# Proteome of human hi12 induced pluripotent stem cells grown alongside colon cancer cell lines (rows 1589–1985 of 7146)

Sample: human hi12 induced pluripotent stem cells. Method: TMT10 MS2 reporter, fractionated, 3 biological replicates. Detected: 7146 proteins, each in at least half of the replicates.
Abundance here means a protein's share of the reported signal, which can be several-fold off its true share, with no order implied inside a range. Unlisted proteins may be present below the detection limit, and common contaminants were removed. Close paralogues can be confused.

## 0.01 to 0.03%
- AACS [Q86V21]
- ABRAXAS1 [Q6UWZ7]
- ACOT9 [Q9Y305]
- ACY1 [Q03154]
- ADAM17 [P78536]
- AGFG1 [P52594]
- AHSA1 [O95433]
- AIF1L [Q9BQI0]
- ALDH3A2 [P51648]
- ALYREF [E9PB61]
- AMPD2 [Q01433]
- ANAPC1 [Q9H1A4]
- AP1G1 [O43747]
- AP1G2 [O75843]
- APPL1 [Q9UKG1]
- ARFIP1 [P53367]
- ARG2 [P78540]
- ARHGDIA [P52565]
- ARHGEF10 [O15013]
- ARHGEF5 [Q12774]
- ARIH2 [O95376]
- ARPC2 [O15144]
- ATL2 [Q8NHH9]
- ATP2B1 [P20020]
- ATP5F1D [P30049]
- ATP5PO [P48047]
- ATP6V0A1 [Q93050]
- ATP6V0D1 [P61421]
- BAIAP2L1 [Q9UHR4]
- BAZ1A [Q9NRL2]
- BAZ2A [Q9UIF9]
- BCAM [P50895]
- BCAR1 [P56945]
- BCCIP [Q9P287]
- BCR [P11274]
- BLM [P54132]
- BRAP [Q7Z569]
- BUB1 [O43683]
- BUD31 [P41223]
- C1QBP [Q07021]
- C7orf25 [Q9BPX7]
- CAB39 [Q9Y376]
- CAMSAP1 [Q5T5Y3]
- CASKIN2 [Q8WXE0]
- CASP3 [P42574]
- CBL [P22681]
- CC2D1A [Q6P1N0]
- CC2D1B [Q5T0F9]
- CCNB1 [P14635]
- CDC20 [Q12834]
- CDC7 [O00311]
- CEMIP2 [Q9UHN6]
- CENPV [Q7Z7K6]
- CHD1L [Q86WJ1]
- CHMP1B [Q7LBR1]
- CKAP2 [Q8WWK9]
- CKMT1A [P12532]
- CLPB [Q9H078]
- CNBP [P62633]
- COG1 [Q8WTW3]
- COL18A1 [P39060]
- COPS2 [P61201]
- CORO1A [P31146]
- COX16/SYNJ2BP [Q9P0S2]
- COX4I1 [P13073]
- CPNE3 [O75131]
- CRYZ [Q08257]
- CSNK2A1/CSNK2A3 [P68400]
- CSRP1 [P21291]
- CTBP2 [P56545]
- CTH [P32929]
- CTPS2 [Q9NRF8]
- CUL4A [Q13619]
- CWC15 [Q9P013]
- CWC22 [Q9HCG8]
- CYFIP1 [Q7L576]
- DAAM1 [Q9Y4D1]
- DAP3 [P51398]
- DCAF1 [Q9Y4B6]
- DCAF13 [Q9NV06]
- DCTN2 [Q13561]
- DDOST [P39656]
- DDX41 [Q9UJV9]
- DFFA [O00273]
- DHFR [P00374]
- DHX33 [Q9H6R0]
- DHX37 [Q8IY37]
- DHX8 [Q14562]
- DIP2B [Q9P265]
- DLAT [P10515]
- DLGAP4 [Q9Y2H0]
- DNAJA3 [Q96EY1]
- DNAJB12 [Q9NXW2]
- DNAJC11 [Q9NVH1]
- DNAJC13 [O75165]
- DOCK7 [Q96N67]
- DPF2 [Q92785]
- DYNC1LI2 [O43237]
- ECD [O95905]
- EEF1B2 [P24534]
- EIF2B3 [Q9NR50]
- EIF2B4 [Q9UI10]
- EIF2S3/EIF2S3B [P41091]
- EIF3J [O75822]
- ELOB [Q15370]
- ELP1 [O95163]
- EMC1 [Q8N766]
- EPB41 [P11171]
- EPHA1 [P21709]
- EPHA2 [P29317]
- EPHB4 [P54760]
- ESRP2 [Q9H6T0]
- EWSR1 [Q01844]
- EXOC5 [O00471]
- FADS1 [A0A0A0MR51]
- FAF1 [Q9UNN5]
- FAM111B [Q6SJ93]
- FAM3C [Q92520]
- FAM98B [Q52LJ0]
- FARSA [Q9Y285]
- FHOD1 [Q9Y613]
- FKBP15 [Q5T1M5]
- FRAS1 [Q86XX4]
- GALNT1 [Q10472]
- GJA1 [P17302]
- GNAS [P63092]
- GNB2 [P62879]
- GPC4 [O75487]
- GPS1 [Q13098]
- GRB10 [Q13322]
- GTF3C4 [Q9UKN8]
- GTF3C5 [Q9Y5Q8]
- H2AZ2/H2AZ1 [Q71UI9]
- H3-3A [P84243]
- HAT1 [O14929]
- HEXB [P07686]
- HMGA2 [P52926]
- HMGB1/HMGB1P1 [P09429]
- HMGB2 [P26583]
- HMGB3 [O15347]
- HMGCR [P04035]
- HMGN5 [P82970]
- HNRNPH2 [P55795]
- HNRNPLL [Q8WVV9]
- HOOK2 [Q96ED9]
- HSD17B10 [Q99714]
- IDH2 [P48735]
- ILKAP [Q9H0C8]
- INF2 [Q27J81]
- INO80 [Q9ULG1]
- INTS3 [Q68E01]
- IQGAP2 [Q13576]
- IRF2BPL [Q9H1B7]
- IST1 [P53990]
- KATNA1 [O75449]
- KDM3A [Q9Y4C1]
- KIF5A [Q12840]
- KNL1 [Q8NG31]
- KNTC1 [P50748]
- L1RE1 [Q9UN81]
- LAS1L [Q9Y4W2]
- LCMT1 [Q9UIC8]
- LPP [Q93052]
- LRRN1 [Q6UXK5]
- LSG1 [Q9H089]
- LYPLA1 [O75608]
- LZTFL1 [Q9NQ48]
- MAGED1 [Q9Y5V3]
- MAGOH [P61326]
- MAP3K4 [Q9Y6R4]
- MAP7D1 [Q3KQU3]
- MARCKSL1 [P49006]
- MCM3AP [O60318]
- MCMBP [Q9BTE3]
- MFN2 [O95140]
- MGA [Q8IWI9]
- MIB1 [Q86YT6]
- MIPEP [Q99797]
- MIS18BP1 [Q6P0N0]
- MMTAG2 [Q9BU76]
- MPDZ [O75970]
- MPST [P25325]
- MRPL39 [Q9NYK5]
- MRPS22 [P82650]
- MRPS5 [P82675]
- MTA1 [Q13330]
- MTDH [Q86UE4]
- MYCBP2 [O75592]
- MYOF [Q9NZM1]
- MYSM1 [Q5VVJ2]
- N4BP3 [O15049]
- NAA25 [Q14CX7]
- NAA35 [Q5VZE5]
- NACC1 [Q96RE7]
- NANS [Q9NR45]
- NAPG [Q99747]
- NBN [O60934]
- NCBP2 [P52298]
- NCOR2 [Q9Y618]
- NDUFV1 [P49821]
- NEDD4L [Q96PU5]
- NELFB [Q8WX92]
- NKRF [O15226]
- NLGN4X/NLGN4Y [Q8N0W4]
- NMT1 [P30419]
- NNT [Q13423]
- NOA1 [Q8NC60]
- NOC3L [Q8WTT2]
- NPC2 [P61916]
- NSD2 [O96028]
- NSRP1 [Q9H0G5]
- NT5C2 [P49902]
- NUDT21 [O43809]
- NUDT9 [Q9BW91]
- NUF2 [Q9BZD4]
- NUP188 [Q5SRE5]
- NUP54 [Q7Z3B4]
- OAT [P04181]
- OBI1 [Q5W0B1]
- OCIAD2 [Q56VL3]
- OGFOD1 [Q8N543]
- OLA1 [Q9NTK5]
- PACSIN3 [Q9UKS6]
- PAK2 [Q13177]
- PALD1 [Q9ULE6]
- PARP14 [Q460N5]
- PATL1 [Q86TB9]
- PBXIP1 [Q96AQ6]
- PCYT1A [P49585]
- PCYT1B [Q9Y5K3]
- PDAP1 [Q13442]
- PEA15 [Q15121]
- PEPD [P12955]
- PFDN2 [Q9UHV9]
- PGAM5 [Q96HS1]
- PGM2L1 [Q6PCE3]
- PHC1 [P78364]
- PIBF1 [Q8WXW3]
- PIK3R4 [Q99570]
- PINX1 [Q96BK5]
- PITPNB [P48739]
- PKN1 [Q16512]
- PLEKHO2 [Q8TD55]
- PLK1 [P53350]
- PLPBP [O94903]
- PMM2 [O15305]
- PNISR [Q8TF01]
- POLR1E [Q9GZS1]
- POP1 [Q99575]
- PPA1 [Q15181]
- PPP1R10 [Q96QC0]
- PPP2CA [P67775]
- PPP2R1B [P30154]
- PPP2R5D [Q14738]
- PPP4R2 [Q9NY27]
- PPP4R3A [Q6IN85]
- PPP6C [O00743]
- PQBP1 [O60828]
- PRIM2 [P49643]
- PRKAR1A [P10644]
- PRKAR2A [P13861]
- PRKCD [Q05655]
- PRKRA [O75569]
- PRPF4 [O43172]
- PRR14L [Q5THK1]
- PSMA2 [P25787]
- PSMB7 [Q99436]
- PSMD14 [O00487]
- PSMD5 [Q16401]
- PSMD8 [P48556]
- PSME2 [Q9UL46]
- PSME3IP1 [Q9GZU8]
- PTGES3 [Q15185]
- PTPN11 [Q06124]
- PUM2 [Q8TB72]
- PWP2 [Q15269]
- RAB11FIP1 [Q6WKZ4]
- RABEP2 [Q9H5N1]
- RACGAP1 [Q9H0H5]
- RAD23B [P54727]
- RAVER1 [Q8IY67]
- RBM5 [P52756]
- RBM8A [Q9Y5S9]
- RBPJ [Q06330]
- RDH11 [Q8TC12]
- REPS1 [Q96D71]
- REXO2 [Q9Y3B8]
- RNH1 [P13489]
- RNPEP [Q9H4A4]
- RPL18 [Q07020]
- RPL37A [P61513]
- RPN2 [P04844]
- RPS14 [P62263]
- RPS15 [P62841]
- RPS25 [P62851]
- RPS6KA3 [P51812]
- RRP15 [Q9Y3B9]
- SAAL1 [Q96ER3]
- SCAF4 [O95104]
- SCP2 [P22307]
- SEC13 [P55735]
- SEC23B [Q15437]
- SEC61A1 [P61619]
- SELENBP1 [Q13228]
- SEMA6A [Q9H2E6]
- SEPTIN10 [Q9P0V9]
- SETD2 [Q9BYW2]
- SFSWAP [Q12872]
- SFXN1 [Q9H9B4]
- SH3BGRL [O75368]
- SIPA1L1 [O43166]
- SLC25A22 [Q9H936]
- SLC25A5 [P05141]
- SLC39A10 [Q9ULF5]
- SLU7 [O95391]
- SMAD4 [Q13485]
- SMAP [O00193]
- SMC5 [Q8IY18]
- SMC6 [Q96SB8]
- SMG6 [Q86US8]
- SNAP23 [O00161]
- SNRNP40 [Q96DI7]
- SNRPA [P09012]
- SNRPA1 [P09661]
- SNRPN [P63162]
- SNX12 [Q9UMY4]
- SORBS1 [Q9BX66]
- SPG7 [Q9UQ90]
- SPIN1 [Q9Y657]
- SRFBP1 [Q8NEF9]
- SRGAP2/SRGAP2B [O75044]
- SRPK1 [Q96SB4]
- SRSF11 [Q05519]
- SSBP1 [Q04837]
- SSNA1 [O43805]
- STK26 [Q9P289]
- STK4 [Q13043]
- STOML2 [Q9UJZ1]
- STRBP [Q96SI9]
- STRN [O43815]
- STT3B [Q8TCJ2]
- STX18 [Q9P2W9]
- STXBP3 [O00186]
- SUB1 [P53999]
- SUGP1 [Q8IWZ8]
- SUN1 [O94901]
- TASOR [Q9UK61]
- TBRG4 [Q969Z0]
- TECR [Q9NZ01]
- TIMM13 [Q9Y5L4]
- TJAP1 [Q5JTD0]
- TMED9 [Q9BVK6]
- TMOD3 [Q9NYL9]
- TNIK [Q9UKE5]
- TNPO3 [Q9Y5L0]
- TONSL [Q96HA7]
- TRAF2 [Q12933]
- TRAFD1 [O14545]
- TRAPPC8 [Q9Y2L5]
- TRIR [Q9BQ61]
- TRRAP [Q9Y4A5]
- TSC2 [P49815]
- TUBB2B [Q9BVA1]
- TUBB6 [Q9BUF5]
- TUBGCP3 [Q96CW5]
- TUT4 [Q5TAX3]
- UBE2M [P61081]
- UBE2N/UBE2NL [P61088]
- UBE2Z [Q9H832]
- UBFD1 [O14562]
- UBR2 [Q8IWV8]
- UIMC1 [Q96RL1]
- USP15 [Q9Y4E8]
- USP16 [Q9Y5T5]
- USP47 [Q96K76]
- UTP6 [Q9NYH9]
- VLDLR [P98155]
- VWA8 [A3KMH1]
- WASF2 [Q9Y6W5]
- WASHC5 [Q12768]
- WDR18 [Q9BV38]
- WDR75 [Q8IWA0]
- WWC2 [Q6AWC2]
- XAB2 [Q9HCS7]
- XIAP [P98170]
- XPO4 [Q9C0E2]
- YJU2 [Q9BW85]
- YWHAB [P31946]
- ZNF281 [Q9Y2X9]
- ZNF48 [Q96MX3]
- ZNF483 [Q8TF39]
- ZNF598 [Q86UK7]
- ZNF609 [O15014]
- ZNF622 [Q969S3]
- ZPR1 [O75312]
- ZSCAN10 [Q96SZ4]
- ZYX [Q15942]